## 3-oxoacyl-[acyl-carrier-protein] reductase (C4B63_13g310), Trypanosoma cruzi

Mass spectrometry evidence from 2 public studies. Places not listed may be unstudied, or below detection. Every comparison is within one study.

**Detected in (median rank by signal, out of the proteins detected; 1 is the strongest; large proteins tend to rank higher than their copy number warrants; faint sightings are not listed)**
  cultured cells (Trypanosoma cruzi with Rattus norvegicus)  rank 880 of 3100 (1 study)
  trypomastigotes  rank 1200 of 2300 (1 study)
  cultured cells  rank 1400 of 3200 (1 study)

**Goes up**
  metacyclic trypomastigotes vs epimastigotes [Trypanosoma cruzi Sylvio X10 metacyclic trypomastigotes purified from culture vs Trypanosoma cruzi Sylvio X10 epimastigotes from axenic culture]: 2.4x (n=4)
  amastigotes vs epimastigotes [Trypanosoma cruzi Sylvio X10 amastigotes purified from infected H9-C2 cardiomyocyte cultures vs Trypanosoma cruzi Sylvio X10 epimastigotes from axenic culture]: 1.8x (n=4)